## ACVRL1 Activin receptor type-1-like in Homo sapiens

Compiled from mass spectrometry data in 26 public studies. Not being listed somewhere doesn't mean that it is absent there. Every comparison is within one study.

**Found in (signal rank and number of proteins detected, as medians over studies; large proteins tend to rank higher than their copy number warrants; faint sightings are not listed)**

EA.hy926 cells [#2100 of 7900 (2 studies, 1700 to 2500)]
brain microvascular endothelial cells [#2200 of 6500 (2 studies)]
blood outgrowth endothelial cells [#2900 of 8300 (1 study)]
mature monocyte-derived dendritic cells (Homo sapiens with human herpesvirus 1) [#2000 of 3800 (1 study)]
lung endothelial cells [#3100 of 8500 (1 study)]
brain endothelial cells [#3100 of 8500 (1 study)]
coronary artery endothelial cells [#2500 of 4800 (1 study)]
kidney endothelial cells [#3300 of 8500 (1 study)]
iPSC-derived endothelial cells [#3000 of 6700 (1 study)]
monocyte-derived mature dendritic cells (Homo sapiens with Human alphaherpesvirus 1) [#2300 of 3900 (1 study)]
aortic endothelial cells [#3500 of 8600 (1 study)]
endothelial colony forming cells [#3600 of 8300 (1 study)]
cardiac endothelial cells [#3700 of 8400 (1 study)]
endothelial cells [#2800 of 4300 (1 study)]
HUVEC [#3800 of 7500 (4 studies, 1700 to 6100)]
monocyte-derived mature dendritic cells [#2700 of 3900 (1 study)]
liver endothelial cells [#4100 of 8400 (1 study)]
umbilical vein endothelial cells [#3500 of 5900 (3 studies, 3300 to 3600)]
iPSC-derived macrophages [#4700 of 9100 (1 study)]
mesenchymal stem cells [#4400 of 6800 (1 study)]
liver sinusoidal endothelial cells [#4600 of 6800 (1 study)]

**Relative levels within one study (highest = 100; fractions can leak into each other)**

HUVEC 100, iPSC-derived endothelial cells 35

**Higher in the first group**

1% O2 vs 20% O2 for 7 days — primary human coronary artery endothelial cells cultured for 7 days — 4-fold (n=5)
conversion into adipocyte-like cells vs non-converted fibroblasts — normal human dermal fibroblasts cultured in vitro — 4.4-fold (n=6)
serum starvation (0.01% FBS, 1 day) vs complete medium — proliferative early-passage human IMR90 lung fibroblasts — quantified only in Starvation (n=3)
iPSC-derived endothelial cells (day 21) vs undifferentiated iPSCs — human iPSC-derived endothelial cells vs human induced pluripotent stem cells — quantified only in iEC (n=3)

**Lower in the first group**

adrenocortical tumour vs normal adrenal tissue — adrenal gland tissue from children — 1.5-fold (n=32)
replicative senescent vs proliferative, both ATP-supplemented — NP-40-insoluble fraction of human IMR90 lung fibroblasts — 1.7-fold (n=4)
replicative senescence vs proliferative — human IMR90 lung fibroblasts — 1.8-fold (n=4)
iPSC 201B7 vs parental dermal fibroblasts — human induced pluripotent stem cells 201B7 vs human dermal fibroblasts HDF1388 in culture — quantified only in Fibroblasts (n=3)
lung tumor vs normal tumor-adjacent tissue — lung tissue of non-small cell lung cancer patients — 2.7-fold (n=25)
rosiglitazone vs DMSO (8 days) — in vitro differentiated human SGBS adipocytes — 1.7-fold (n=3)
10 µM TBBPA vs DMSO (8 days) — in vitro differentiated human SGBS adipocytes — 1.7-fold (n=4)

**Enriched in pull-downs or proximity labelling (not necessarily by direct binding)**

biotinylated glycoproteins vs non-biotinylated background, TECPR2 mutant cells — cell surface of human 293T cells — quantified only in MUT surface (n=4)
mEGFP-SEC22B pull-down vs mEGFP alone pull-down — GFP-Trap pull-downs from lentivirally transduced human HUVECs — 8.2-fold (n=3)

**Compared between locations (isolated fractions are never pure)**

immortalized HCMEC/D3 cells vs primary HBMVEC — Homo sapiens — 4.4-fold lower (n=3)
HUVECs vs iPSCs — Homo sapiens — quantified only in HUVEC (n=3)